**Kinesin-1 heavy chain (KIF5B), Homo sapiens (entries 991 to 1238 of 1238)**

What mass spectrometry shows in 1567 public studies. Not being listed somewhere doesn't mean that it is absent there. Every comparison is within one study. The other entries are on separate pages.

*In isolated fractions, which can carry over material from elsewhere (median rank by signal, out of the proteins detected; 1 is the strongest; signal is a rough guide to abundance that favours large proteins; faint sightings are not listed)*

NBL-S cells, plasma membrane — #880 of 4800 (1 study)
NCI-H358 cells in decellularized lung scaffold, extracellular matrix extract (Homo sapiens with Rattus norvegicus) — #690 of 3000 (1 study)
pancreatic cancer cell lines, cell surface — #760 of 3600 (1 study)
SH-SY5Y cells, plasma membrane — #870 of 4600 (1 study)
aorta, whole extract — #580 of 2000 (1 study)
fibroblasts, mitochondria-enriched membranes — #730 of 3100 (1 study)
fibroblasts, nucleus (Homo sapiens with Murine respirovirus) — #1100 of 6600 (1 study)
PANC-1 cells, culture medium — #710 of 2800 (1 study)
U937 cells, culture medium — #610 of 2100 (1 study)
KE-37 cells, centrosomes — #740 of 3000 (1 study)
naive pluripotent stem cells, chromatin — #1000 of 5600 (1 study)
fibroblasts, nucleus — #1100 of 6600 (1 study)
MEG-01 cells, secretome — #660 of 2300 (1 study)
SiHa cells, cytoplasm — #640 of 2200 (1 study)
MDA-MB-231 cells, membranes — #910 of 4300 (1 study)
LS1034 cells, culture medium — #1100 of 5700 (1 study)
glioblastoma cells, mitochondria-associated membranes — #1200 of 7500 (1 study)
PC-3 cells, membranes — #970 of 4600 (1 study)
NGP cells, plasma membrane — #1100 of 5500 (1 study)
NB-EBC1 cells, plasma membrane — #1000 of 5000 (1 study)
HCT116 cells, culture medium — #740 of 2500 (1 study)
plasma cells, cell surface — #880 of 3500 (1 study)
BEAS-2B cells, nucleus — #890 of 3600 (1 study)
amniotic fluid, extracellular vesicles — #950 of 4100 (2 studies, 870 to 1000)
U2OS cells, mitochondrial membranes — #910 of 3600 (1 study)
U2OS cells, mitochondria-enriched membranes — #940 of 3900 (1 study)
A549 cells, late endosomes (Homo sapiens with Influenza A virus) — #1300 of 7200 (1 study)
rhabdomyosarcoma cells, membranes — #1000 of 4500 (1 study)
neuroblastoma xenograft, plasma membrane — #1000 of 4300 (1 study)
retina, lysis buffer extract — #1100 of 4400 (1 study)
HEK293 cells, nucleoplasm — #1000 of 3400 (1 study)
H1299 cells, nuclear inclusions — #990 of 3300 (1 study)
HCT116 cells, nucleus — #1100 of 4100 (2 studies, 1000 to 1300)
HEK293 cells, chromatin — #1200 of 4500 (1 study)
BLaER1 cells, chromatin — #1300 of 4800 (1 study)
HEK293 cells, mitochondria — #1600 of 6900 (3 studies, 480 to 1900)
IMR-90 cells, soluble fraction — #1700 of 7100 (1 study)
SK-N-BE(2)-C cells, plasma membrane — #1400 of 4900 (1 study)
HEK293F cells, nucleus — #1500 of 5100 (1 study)
angular gyrus, sarkosyl-insoluble fraction — #2100 of 7500 (1 study)

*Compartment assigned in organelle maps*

cytosol — HFFF2 cells, HEK293 cells, SGBS adipocytes, SGBS preadipocytes, iNeurons, iPSC-CMs
dense cytosol — MRC-5 cells, fibroblasts

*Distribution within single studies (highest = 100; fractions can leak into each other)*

HCC1143 cells 100, HCC38 cells 82, SUM149PT cells 75, BT-20 cells 72, down to T47D cells 51
neural progenitor cells 100, cortical neurons 45, induced pluripotent stem cells 18
hepatic stellate cells 100, liver sinusoidal endothelial cells 62, Kupffer cells 31, hepatocytes 8
foreskin fibroblasts 100, embryoid bodies 58, induced pluripotent stem cells 44
foreskin fibroblasts 100, embryoid bodies 60, embryonic stem cells 49
foreskin fibroblasts 100, embryoid bodies 55, embryonic stem cells 47
KOPN-8 cells cell surface 100, SUP-B15 cells cell surface 86, BV-173 cells cell surface 86, TOM-1 cells cell surface 72, down to RS4;11 cells cell surface 30
THP-1 cells 100, OCI-AML3 cells 98, SET-2 cells 92, Kasumi-1 cells 90, down to SD-1 cells 44
TT cells 100, COR-L24 cells 99, SU.86.86 cells 34, KYSE-270 cells 32
Caco-2 cells membranes 100, PNT2 cells membranes 81, SK-BR-3 cells membranes 36
HUVEC 100, iPSC-derived endothelial cells 98, induced pluripotent stem cells 28
RPE1 cells 100, U2OS cells 82, HCT116 cells 80, HEK293T cells 54
SNU-387 cells 100, PH5CH hepatocytes 95, SNU-182 cells 75, HepG2 cells 74, down to HuH-6 cells 48
NCI-H2030 cells 100, LPS141 cells 95, MCF7 cells 93, BLM cells 86, down to Jurkat cells 45
SW1990 cells 100, AsPC-1 cells 76, HPAC cells 52, MIA PaCa-2 cells 46, down to Panc 10.05 cells 30
SNU-387 cells 100, PH5CM-LTb1 cells 97, PH5CH cells 96, PH5CH-LTm cells 89, down to Huh-6 cells 48
GIN8 cells membranes 100, astrocytes membranes 59, GIN28 cells membranes 54, GIN31 cells membranes 47
SK-OV-3 cells 100, KURAMOCHI cells 89, CaOV3 cells 86, ES-2 cells 74, down to IGROV1 cells 50
fractions of neural stem cells: cytosol 100, whole 92, nucleus 39
MDA-MB-231 cells 100, BT-549 cells 72, MCF10A cells 48
fractions of aorta: heparin cation exchange peak 100, whole extract 38, anion exchange late peak 25
fractions of MDA-MB-231 cells: blebbisomes 100, small extracellular vesicles 93, motile vesicles 86, large extracellular vesicles 48

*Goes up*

PeS-9 (4 µM, 48 h) vs DMSO vehicle [human 22Rv1 prostate cancer cells]: 1.8x (n=3)
EBV infection (28 days) vs uninfected [primary B cells isolated from human peripheral blood and cultured]: 1.4x (n=3)
BT-549 triple-negative breast cancer cells vs non-tumorigenic MCF-10A cells [human BT-549 breast cancer cells vs human MCF-10A breast epithelial cells]: 1.5x (n=9)
SARS-CoV-2 infection (24 h) vs mock [human Calu-3 cells]: 1.6x (n=3)
day 25 vs day 0 of differentiation [human cerebral organoids derived from stem cells]: 1.3x (n=4)
day 43 vs day 0 of differentiation [human cerebral organoids derived from stem cells]: 1.9x (n=4)
day 70 vs day 0 of differentiation [human cerebral organoids derived from stem cells]: 1.8x (n=4)
day 120 vs day 0 of differentiation [human cerebral organoids derived from stem cells]: 1.7x (n=4)
96 h after BCR stimulation vs before stimulation [primary chronic lymphocytic leukemia B cells from peripheral blood of patients, cultured ex vivo]: 1.7x (n=6)
embryoid bodies vs iPSCs [embryoid bodies differentiated from human hi12 iPSCs vs human hi12 induced pluripotent stem cells]: 1.3x (n=3)
Barrett's esophagus vs normal esophagus [esophageal biopsies from humans]: 1.8x (n=5)
HNF4A DNA-binding domain deletion vs wild type, at day 9 [hepatic progenitor cells (day 9 of differentiation) derived from human embryonic stem cells]: 2.1x (n=4)
HNF4A DNA-binding domain deletion vs wild type, at day 16 [immature hepatocytes (day 16 of differentiation) derived from human embryonic stem cells]: 2.5x (n=4)
miR-940 overexpression vs control pre-miR transfection [human HT-1080 fibrosarcoma cells]: 1.5x (n=4)
25 µM mitragynine (24 h) vs DMSO vehicle [human HT-29 colorectal adenocarcinoma cells]: 1.8x (n=5)
Ngn2-induced neurons (18 days) vs hiPSCs [human hiPSC-derived Ngn2-induced neurons vs human hiPSCs]: 1.7x (n=2)
day 1 vs day 0 of neuronal differentiation [H9 human embryonic stem cells differentiating into induced neurons by NGN2 induction]: 1.4x (n=2)
day 2 vs day 0 of neuronal differentiation [H9 human embryonic stem cells differentiating into induced neurons by NGN2 induction]: 1.6x (n=2)
day 4 vs day 0 of neuronal differentiation [H9 human embryonic stem cells differentiating into induced neurons by NGN2 induction]: 1.7x (n=2)
day 6 vs day 0 of neuronal differentiation [H9 human embryonic stem cells differentiating into induced neurons by NGN2 induction]: 1.9x (n=2); this study has 3 more such comparisons
9 days of differentiation vs undifferentiated iPSCs [human iPSC-derived NGN2-induced glial-free excitatory neurons (igNeurons) differentiated from iPSCs]: 2.7x (n=3)
day 40 neurons vs undifferentiated iPSCs [human iPSC-derived NGN2-induced glial-free excitatory neurons (igNeurons) differentiated from iPSCs]: 1.6x (n=3)
day 7 of neuronal induction vs undifferentiated iPSCs [human iPSC-derived cells carrying doxycycline-inducible NGN2, cultured feeder-free]: 2.7x (n=3)
day 14 of neuronal induction vs undifferentiated iPSCs [human iPSC-derived cells carrying doxycycline-inducible NGN2, cultured feeder-free]: 2.5x (n=3)
Crohn's disease vs healthy control [intestinal biopsies (ileum or colon) from newly diagnosed, treatment-naive patients and healthy controls]: 1.8x (n=67)
day 60 vs day 5 of maturation, cTnC D65A mutant [human iPSC-derived cardiomyocytes]: 2.4x (n=3)
iPSC-derived endothelial cells (day 21) vs undifferentiated iPSCs [human iPSC-derived endothelial cells vs human induced pluripotent stem cells]: 3.3x (n=3)
day 17 of differentiation vs day 0 [human induced pluripotent stem cells differentiated into keratinocytes in culture]: 2x (n=5)
day 3 of neuronal differentiation vs undifferentiated iPSCs [human KOLF2.1J iPSCs differentiated into neurons in culture]: 1.7x (n=5)
day 7 of neuronal differentiation vs undifferentiated iPSCs [human KOLF2.1J iPSCs differentiated into neurons in culture]: 2x (n=5)
day 10 of neuronal differentiation vs undifferentiated iPSCs [human KOLF2.1J iPSCs differentiated into neurons in culture]: 2.2x (n=5)
day 14 of neuronal differentiation vs undifferentiated iPSCs [human KOLF2.1J iPSCs differentiated into neurons in culture]: 1.9x (n=5); this study has 2 more such comparisons
day 3 vs day 0 of doxycycline-induced NGN3 differentiation [human NGN3-inducible iPSC-derived neurons (NGN3m line) differentiated in culture]: 1.8x (n=3)
day 5 vs day 0 of doxycycline-induced NGN3 differentiation [human NGN3-inducible iPSC-derived neurons (NGN3m line) differentiated in culture]: 2x (n=3)
day 4 of differentiation vs day 0 iPSCs [human Ff-I01 iPSCs differentiated into hepatocyte-like cells in 2D culture]: 1.4x (n=2)
differentiation day 3 (72 h) vs proliferating myoblasts (day -1) [immortalized human KM155C25 skeletal muscle satellite cells]: 1.4x (n=3)
differentiation day 4 (96 h) vs proliferating myoblasts (day -1) [immortalized human KM155C25 skeletal muscle satellite cells]: 1.7x (n=3)
hepatocellular carcinoma tumor vs adjacent non-tumor tissue [liver tissue from patients with hepatocellular carcinoma]: 1.9x (n=124)
hepatocellular carcinoma tumor vs adjacent non-tumorous liver [immune cell-depleted cell pellets (tumor, hepatocyte and stromal cells) from liver tissue of patients with hepatocellular carcinoma]: 1.7x (n=29)
severe alcohol-related hepatitis vs healthy liver [RIPA-soluble protein fraction of human liver tissue]: 2.3x (n=11)
alcohol-related cirrhosis vs healthy liver [RIPA-soluble protein fraction of human liver tissue]: 2.2x (n=11)
day 15 of differentiation vs day 0, wild type [human LUHMES cells differentiated towards neurons in culture]: 1.5x (n=3)
MDA-MB-231 triple-negative breast cancer cells vs non-tumorigenic MCF-10A cells [human MDA-MB-231 breast cancer cells vs human MCF-10A breast epithelial cells]: 2.1x (n=9)
PMA vs untreated [human MO3.13 oligodendroglial cell line]: 1.6x (n=3)
day 10 vs day 1 of differentiation, without IGF1 [primary human myotubes differentiated in culture from skeletal muscle myoblasts in serum-free medium]: 2x (n=4)
day 10 vs day 1 of differentiation, with IGF1 [primary human myotubes differentiated in culture from skeletal muscle myoblasts in serum-free medium]: 1.9x (n=4)
neural progenitor cells vs pluripotent stem cells [neural progenitor cells differentiated from human induced pluripotent stem cells vs human induced pluripotent stem cells]: 5.6x (n=6)
day 21 neural stem cells vs day 0 iPSCs [3D neural stem cell spheroids derived from human SBAD2 iPSCs by neural induction vs human SBAD2 induced pluripotent stem cells]: 2.3x (n=5)
STAU1 knockdown vs control [human RD embryonal rhabdomyosarcoma cells]: 1.7x (n=3)
psoriatic lesional skin vs healthy skin [skin biopsies of human volunteers and psoriasis patients]: 2.2x (n=5)
lesional vs normally looking skin of psoriasis patients [skin biopsies of human volunteers and psoriasis patients]: 1.6x (n=5)
8 days vs 0 min of differentiation [human pluripotent stem cells differentiating into cerebral organoids]: 1.4x (n=4)
2% DMSO vs N2B27 medium without DMSO [human naive pluripotent stem cells differentiated in 2D culture toward trophectoderm]: 1.6x

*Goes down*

adipogenic differentiation (14 days) vs undifferentiated [human bone marrow-derived mesenchymal stromal cells expanded in culture]: 2.8x (n=5)
doxycycline-induced EWSR1-ERG knockdown vs untreated [human CHLA-25 Ewing sarcoma cells with doxycycline-inducible EWSR1-ERG shRNA]: 1.9x (n=3)
neurons vs neural progenitor cells [cortical neurons differentiated from human induced pluripotent stem cells vs neural progenitor cells differentiated from human induced pluripotent stem cells]: 2.2x (n=6)
30 days of differentiation vs undifferentiated stem cells [human neocortex-derived neuroepithelial stem cell cultures]: 3.9x (n=3)
60 days of differentiation vs undifferentiated stem cells [human neocortex-derived neuroepithelial stem cell cultures]: 4.7x (n=3)
90 days of differentiation vs undifferentiated stem cells [human neocortex-derived neuroepithelial stem cell cultures]: 3.7x (n=3)
120 days of differentiation vs undifferentiated stem cells [human neocortex-derived neuroepithelial stem cell cultures]: 4x (n=2)
doxycycline-induced EWSR1-ERG knockdown vs untreated [human EW-3 Ewing sarcoma cells with doxycycline-inducible EWSR1-ERG shRNA]: 2.5x (n=3)
cysteine-free medium vs complete medium (24 h) [human HEK293T cells]: 2.3x (n=4)
MLN4924 vs DMSO in cysteine-free medium [human HEK293T cells]: 2.1x (n=4)
LYSET knockout vs wild type [lysosomes purified from human HEK293T cells]: 4x (n=3)
iPSC 201B7 vs parental dermal fibroblasts [human induced pluripotent stem cells 201B7 vs human dermal fibroblasts HDF1388 in culture]: 2.1x (n=3)
aneurysm tissue without thrombus vs control aorta [infrarenal abdominal aorta tissue from human adults]: 2.5x (n=5)
day 13 of differentiation vs day 0 iPSCs [human Ff-I01 iPSCs differentiated into hepatocyte-like cells in 2D culture]: 1.7x (n=3)
day 17 of differentiation vs day 0 iPSCs [human Ff-I01 iPSCs differentiated into hepatocyte-like cells in 2D culture]: 2.3x (n=2)
CL1-5 cell line vs CL1-0 cell line [membrane proteins from human lung adenocarcinoma cell lines]: 1.6x (n=3)
formalin-fixed paraffin-embedded vs fresh frozen preservation [WHO grade I meningioma tumour tissue from patients]: 2x (n=8)
5 uM brequinar (24 h) vs DMSO [human PaTu-8902 pancreatic cancer cells]: 1.4x (n=3)
500 nM brequinar (7 days) vs DMSO [human PaTu-8902 pancreatic cancer cells]: 1.5x (n=3)
5 uM brequinar (7 days) vs DMSO [human PaTu-8902 pancreatic cancer cells]: 1.4x (n=3)
cisplatin-induced drug-resistant cells vs parental [single human PC3 prostate cancer cells]: 1.6x (n=72)
ST8Sia2 siRNA silencing vs transfection reagent alone, both infected with T. cruzi [human SH-SY5Y neuroblastoma cells infected with Trypanosoma cruzi]: 2.3x (n=3)
oxaliplatin vs untreated, both with OGT knockdown [human SW620 colorectal cancer cells]: 2.2x (n=3)
H2O2 (60 min) vs untreated [chromatin fraction of human U2OS cells]: 1.6x (n=4)
etoposide-resistant WERI-ETOR vs parental WERI-RB1 [human WERI-RB1 retinoblastoma cells]: 2x (n=5)

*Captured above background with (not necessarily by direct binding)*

CAR-BirA BioID vs control construct [streptavidin pull-downs from human 16HBE bronchial epithelial cells]: 5.2x (n=4)
nanoparticle set A enrichment vs no nanoparticles [human cerebrospinal fluid peptides in the flow-through of mixed-mode anion exchange glycopeptide enrichment]: quantified only in Nanoparticle A (n=2)
nanoparticle set B enrichment vs no nanoparticles [human cerebrospinal fluid peptides in the flow-through of mixed-mode anion exchange glycopeptide enrichment]: quantified only in Nanoparticle B (n=2)
anti-ORF1p pull-down vs mouse IgG pull-down, tumor tissue [pull-downs from colon adenocarcinoma tumor tissue of a patient]: quantified only in anti-ORF1p tumor (n=3)
V5-CT45 pull-down vs V5 alone [anti-V5 pull-downs from human COV318 ovarian cancer cells]: 2.2x (n=3)
IL-23alpha co-IP vs empty vector, both UV-irradiated [co-immunoprecipitates from transfected human cells]: 2.2x (n=3)
APEX-KCNK3 pull-down vs YFP or empty-vector control [streptavidin pull-downs of biotinylated proteins from human cells expressing APEX constructs]: quantified only in APEX-KCNK3 (n=3)
ADAR1 p150 EAA mutant bait vs GFP control bait, no interferon [tagged-bait pull-downs from human Flp-In T-REx 293 cells]: 3.5x (n=3)
RNA1.2 sense probe vs antisense probe [lncRNA RAP-MS pull-downs from human foreskin fibroblasts lytically infected with HCMV Toledo]: quantified only in RNA1.2 sense (n=2)
RNA4.9 sense probe vs antisense probe [lncRNA RAP-MS pull-downs from human foreskin fibroblasts lytically infected with HCMV Toledo]: quantified only in RNA4.9 sense (n=2)
CD47 pull-down vs control vector [anti-HA pull-downs from human glioblastoma cells]: 3.3x (n=3)
anti-Protrudin immunoprecipitation vs no-antibody control [immunoprecipitates from DSP-crosslinked human HCT116 cells]: 3.6x (n=3)
RNPS1 C-terminal deletion-TurboID vs NLS-TurboID control [streptavidin pull-downs of biotinylated proteins from human HEK293 Flp-In T-REx cells expressing FLAG-TurboID constructs]: quantified only in RNPS1 DelC (n=4)
RNPS1 RRM-TurboID vs NLS-TurboID control [streptavidin pull-downs of biotinylated proteins from human HEK293 Flp-In T-REx cells expressing FLAG-TurboID constructs]: quantified only in RNPS1 RRM (n=4)
APEX2-ULK1 vs APEX2 alone, both with non-targeting siRNA [APEX2 proximity-labelling streptavidin pull-downs from human HEK293 Flp-In T-REx cells]: 3.9x (n=3)
FLAG-TOM20 pull-down vs control pull-down [anti-FLAG pull-downs of mitochondria from human HEK293 Flp-In T-REx cells]: 2.8x (n=4)
eGFP-FAN1 pull-down vs parental cells without GFP-FAN1 [GFP-Trap pull-downs from nuclear-enriched extracts of human HEK293 Flp-In T-REx cells]: 9.9x (n=4)
HDAC1-BirA* pull-down vs BirA*-NLS [streptavidin pull-downs from human HEK293T cells transiently expressing BirA* fusion proteins]: 2.4x (n=3)
APEX2-SEC12 vs APEX2 alone, in parental cells [human 293T cells expressing APEX2 alone or APEX2-tagged ER exit site components]: 9.1x (n=4)
APEX2-SEC13 vs APEX2 alone, in parental cells [human 293T cells expressing APEX2 alone or APEX2-tagged ER exit site components]: 10x (n=4)
APEX2-SEC23B vs APEX2 alone, in parental cells [human 293T cells expressing APEX2 alone or APEX2-tagged ER exit site components]: 8.2x (n=4)
APEX2-SEC24A vs APEX2 alone, in parental cells [human 293T cells expressing APEX2 alone or APEX2-tagged ER exit site components]: 7.3x (n=4)
APEX2-SEC31A vs APEX2 alone, in parental cells [human 293T cells expressing APEX2 alone or APEX2-tagged ER exit site components]: 6x (n=4)
FLAG-YARS1 pull-down vs FLAG tag alone [anti-FLAG pull-downs from human HEK293T cells transfected with FLAG-tagged YARS1 vs anti-FLAG pull-downs from human HEK293T cells transfected with FLAG tag only]: quantified only in FLAG-YARS1 (n=3)
SunTag-tagged PFN1 M114T vs untagged PFN1 M114T [streptavidin pull-downs from methanol-fixed human HEK293T cells expressing profilin 1 variants, labelled in trans with antibody-APEX2]: 2.5x (n=3)
MCP-HSF1-VIRF2 pull-down vs unfused MCP pull-down [anti-FLAG pull-downs from human HEK293T cells expressing dCas9 and a CXCR4-targeting gRNA]: 3.1x (n=4)
MCP-VIRF2-HSF1 pull-down vs unfused MCP pull-down [anti-FLAG pull-downs from human HEK293T cells expressing dCas9 and a CXCR4-targeting gRNA]: 2.5x (n=4)
MCP-MLLx3-HSF1 pull-down vs unfused MCP pull-down [anti-FLAG pull-downs from human HEK293T cells expressing dCas9 and a CXCR4-targeting gRNA]: 2.4x (n=4)
MCP-BEL1-VP16x2 pull-down vs unfused MCP pull-down [anti-FLAG pull-downs from human HEK293T cells expressing dCas9 and a CXCR4-targeting gRNA]: 3.5x (n=4); this study has 3 more such comparisons
BBS6-GFP pull-down vs GFP alone [anti-GFP pull-downs from human HEK293T cells transfected with GFP constructs]: 2.8x (n=4)
p53 pull-down vs IgG control, in starvation medium [anti-p53 (DO1) RIME pull-downs from nuclei of human HepG2 cells]: 7x (n=3)
His-VHHp62 pull-down vs beads without VHHp62 [anti-His magnetic bead pull-downs from lysates of human Huh7 cells]: 4.1x (n=3)
anti-EZH2 pull-down vs IgG control [immunoprecipitates from human IGR37 melanoma cells]: quantified only in EZH2 IP (n=3)
Kv1.3-TurboID fusion pull-down vs non-TurboID control pull-down [streptavidin pull-downs of biotinylated proteins from human Jurkat T cells]: 2.7x (n=3)
AS25 monobody pull-down vs HA4 Y87A control monobody pull-down [streptavidin pull-downs with biotinylated monobodies from human K562 cell lysate]: 4.3x (n=3)
anti-ORF1p pull-down vs mouse IgG pull-down, tumor tissue [pull-downs from liver metastasis tumor tissue of a patient with rectal adenocarcinoma]: quantified only in anti-ORF1p tumor (n=3)
anti-EZH2 pull-down vs IgG control [immunoprecipitates from human LM MEL45 melanoma cells]: quantified only in EZH2 IP (n=3)
IFNAR1-TurboID vs Lyn11-GFP-TurboID, both with IFN-α2 for 20 min [streptavidin pull-downs of biotinylated proteins from human MRC-5/hTERT lung fibroblasts expressing TurboID fusions]: 11x (n=3)
IFNAR1-TurboID vs Lyn11-GFP-TurboID, both with IFN-α2 for 60 min [streptavidin pull-downs of biotinylated proteins from human MRC-5/hTERT lung fibroblasts expressing TurboID fusions]: 5.8x (n=3)
IFNAR2-TurboID vs Lyn11-GFP-TurboID, no IFN-α2 [streptavidin pull-downs of biotinylated proteins from human MRC-5/hTERT lung fibroblasts expressing TurboID fusions]: 7.5x (n=3)
IFNAR2-TurboID vs Lyn11-GFP-TurboID, both with IFN-α2 for 20 min [streptavidin pull-downs of biotinylated proteins from human MRC-5/hTERT lung fibroblasts expressing TurboID fusions]: 7.2x (n=3); this study has 2 more such comparisons
BirA-KINDLIN3 vs wild type, both with biotin [streptavidin pull-downs from human NB4 promyelocytic leukemia cells differentiated with ATRA for 7 days]: 58x (n=3)
BirA-KINDLIN3 vs wild type, both without added biotin [streptavidin pull-downs from human NB4 promyelocytic leukemia cells differentiated with ATRA for 7 days]: 6.1x (n=3)
V5-CT45 pull-down vs V5 alone [anti-V5 pull-downs from human OVCAR5 ovarian cancer cells]: 3.4x (n=3)
TurboID-TRIM52 pull-down vs TurboID-EGFP pull-down, both untreated [streptavidin pull-downs of biotinylated proteins from human RKO cells expressing TurboID-TRIM52 vs streptavidin pull-downs of biotinylated proteins from human RKO cells expressing TurboID-EGFP]: 3.2x (n=3)
APEX2-CCNF biotinylation with biotin-phenol vs without biotin-phenol [streptavidin pull-downs from human SH-SY5Y cells stably expressing myc-APEX2-CCNF]: 11x (n=3)
HA-NPHP4 S862N pull-down vs HA-GFP alone [anti-HA pull-downs from human SK-N-BE2 neuroblastoma cells expressing HA-tagged proteins]: 2.5x (n=4)
ZBTB48 ChIP vs IgG ChIP [anti-telomere-factor ChIP pull-downs of crosslinked chromatin from human U2OS cells]: 8.7x (n=4)
APEX2-ULK1 wild type vs APEX2 alone, both tethered to mitochondria [APEX2 proximity-labelling streptavidin pull-downs from human U2OS Flp-In T-REx cells expressing mitochondria-anchored FRB-FIS1]: 3.9x (n=3)
Cav-1 pull-down vs IgG isotype control pull-down [anti-Cav-1 pull-downs from human XG-21 myeloma cells vs anti-IgG isotype control pull-downs from human XG-21 myeloma cells]: 3.1x (n=5)

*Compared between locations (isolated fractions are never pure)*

embryonal carcinoma cells vs foreskin fibroblasts [Homo sapiens]: 1.8x lower (n=3)
heparin cation exchange peak vs protein extract [guanidine-HCl extracts of thoracic aortic aneurysm tissue from patients]: 2.7x higher (n=4)
cancer-associated fibroblasts vs cancer cell lines [Homo sapiens]: 1.6x higher (n=3)
nucleus vs cytosol, resting cells [Homo sapiens CD4+ T cells]: 4.3x lower (n=3)
membrane/organelle fraction vs cytosol, resting cells [Homo sapiens CD4+ T cells]: 3.2x lower (n=3)
nucleus vs cytoplasm in mock-infected cells [Homo sapiens cultured cells]: 5.6x lower (n=4)
supermeres vs extracellular vesicle pellet, 3D culture [conditioned medium of human DiFi colorectal cancer cells]: 2.3x lower (n=3)
epithelium overlying fibroblastic foci vs IPF alveoli [laser-capture microdissected formalin-fixed lung tissue from humans]: 2.1x higher (n=11)
fibroblasts vs embryonic stem cells [Homo sapiens]: 1.8x higher (n=3)
fibroblastic foci vs IPF alveoli [laser-capture microdissected formalin-fixed lung tissue from humans]: 4.2x higher (n=12)
fibroblasts vs iPSCs [Homo sapiens]: 2.3x higher (n=3)
foreskin fibroblasts vs H9 embryonic stem cells [Homo sapiens]: 2x higher (n=3)
foreskin fibroblasts vs HS980 embryonic stem cells [Homo sapiens]: 2.1x higher (n=3)
nuclear vs cytoplasmic fraction, mock-infected [Homo sapiens foreskin fibroblasts]: 2.9x lower (n=3)
nuclear fraction vs cytoplasmic fraction [Homo sapiens HEK293F cells]: 2.8x lower (n=4)
microsomes vs cell lysate [human HEK293T cells expressing cleavable epitope-tagged REEP5]: 1.4x lower (n=3)
hepatic stellate cells vs hepatocytes [Homo sapiens]: 13x higher (n=3)
HT-29 cells vs iPSCs [Homo sapiens]: 1.6x higher (n=3)
HUVECs vs iPSCs [Homo sapiens]: 3.2x higher (n=3)
hiPS cells vs HEK293 cells, both carrying inducible KRAB-dCas9 [Homo sapiens]: 2x lower (n=3)
neurites vs somata, wild-type ZNF804A [Homo sapiens iPSC-derived cortical neurons]: 2x higher (n=5)
liver sinusoidal endothelial cells vs hepatocytes [Homo sapiens]: 8x higher (n=3)
monocytes vs CD8+ T cells [Homo sapiens]: 2.2x higher (n=4)
nucleus vs whole cell input [human neural stem cells]: 2.3x lower (n=4)
nucleus vs cytosol [human neural stem cells]: 2.6x lower (n=4)
PC3 vs 22RV1 cells, both vehicle controls in full medium [Homo sapiens]: 3x higher (n=2)
RKO cells vs iPSCs [Homo sapiens]: 1.5x higher (n=3)
small extracellular vesicles vs cell lysate [human SW480 colorectal cancer cells]: 2.6x higher (n=3)
large extracellular vesicles vs cell lysate [human SW480 colorectal cancer cells]: 2.9x higher (n=3)
small membrane-bound remnants vs cell lysate [human SW480 colorectal cancer cells]: 3.4x higher (n=3)
small membrane-bound remnants vs cell lysate [human SW620 colorectal cancer cells]: 1.7x higher (n=3)
extruded nanovesicles vs whole cell lysate [Homo sapiens trophectoderm stem cells]: 1.9x lower (n=5)

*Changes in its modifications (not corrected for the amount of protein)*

K430 acetylation (P33176): HDAC3 knockout with catalytically inactive HDAC3 vs wild type [human HAP1 cells]: 1.4x lower (n=3)
K548 acetylation (P33176): HDAC3 knockout with catalytically inactive HDAC3 vs wild type [human HAP1 cells]: 1.9x lower (n=3)
K627 acetylation (P33176): HDAC3 knockout with catalytically inactive HDAC3 vs wild type [human HAP1 cells]: 1.4x lower (n=3)
K656 acetylation (P33176): HDAC3 knockout with catalytically inactive HDAC3 vs wild type [human HAP1 cells]: 1.3x lower (n=3)
K67 acetylation (P33176): HDAC3 knockout with catalytically inactive HDAC3 vs wild type [human HAP1 cells]: 1.4x lower (n=3)
K679 acetylation (P33176): HDAC3 knockout with catalytically inactive HDAC3 vs wild type [human HAP1 cells]: 1.8x lower (n=3)
K685 acetylation (P33176): HDAC3 knockout with catalytically inactive HDAC3 vs wild type [human HAP1 cells]: 1.6x lower (n=3)
K726 acetylation (P33176): KANSL2 overexpression vs empty-vector control [human NCI-H929 multiple myeloma cells]: 1.6x higher (n=4)
K753 acetylation (P33176): HDAC3 knockout with catalytically inactive HDAC3 vs wild type [human HAP1 cells]: 2.1x lower (n=3)
K761 acetylation (P33176): HDAC3 knockout with catalytically inactive HDAC3 vs wild type [human HAP1 cells]: 2.1x lower (n=3)
K801 acetylation (P33176): HDAC3 knockout with catalytically inactive HDAC3 vs wild type [human HAP1 cells]: 1.7x lower (n=3)
K829 acetylation (P33176): MS-275 (3 µM, 24 h) vs untreated [human HAP1 cells]: 1.5x higher (n=3)
S819 phosphorylation (P33176): cisplatin for 24 h vs untreated, V5-CT45 cells [human OVCAR5 ovarian cancer cells]: quantified only in CT45 cisplatin 24h (n=4)
S833 phosphorylation (P33176): 10% serum (10 min) vs untreated [human cardiac myocytes (HCM) in culture]: 3.1x lower (n=4)
S917 phosphorylation (P33176): 30 min anti-IgM stimulation vs unstimulated, both with DMSO solvent [human BL-2 Burkitt lymphoma cells]: 1.5x higher (n=2)
S933 phosphorylation (P33176): MRTX1257 (24 h) vs DMSO [human NCI-H358 lung cancer cells]: 1.3x lower (n=4)
S933 phosphorylation (P33176): MRTX1257 (24 h) vs DMSO [human MIA PaCa-2 pancreatic cancer cells]: 1.4x lower (n=4)
S933 phosphorylation (P33176): kinase-dead DYRK1A(K188R)-SFB vs wild-type DYRK1A-SFB overexpression [human RPE-1 retinal pigment epithelial cells]: 1.8x higher (n=4)
S933 phosphorylation (P33176): LB-100 (4 µM, 12 h) vs untreated [human SW-480 colorectal adenocarcinoma cells]: 2.7x higher (n=4)
T397 phosphorylation (P33176): 10% serum (10 min) vs untreated [human HaCaT cells]: 5x higher (n=4)
T405 phosphorylation (P33176): 10% serum (10 min) vs untreated [human HaCaT cells]: 18x lower (n=4)
T451 phosphorylation (P33176): 10% serum (10 min) vs untreated [human HaCaT cells]: 25x higher (n=4)
Y516 phosphotyrosine (P33176): BTK L528W vs wild-type BTK, both DMSO-treated [human TMD8 lymphoma cells expressing BTK]: 1.5x higher (n=2)
Y516 phosphotyrosine (P33176): pirtobrutinib vs DMSO in wild-type BTK cells [human TMD8 lymphoma cells expressing BTK]: 2.1x higher (n=2)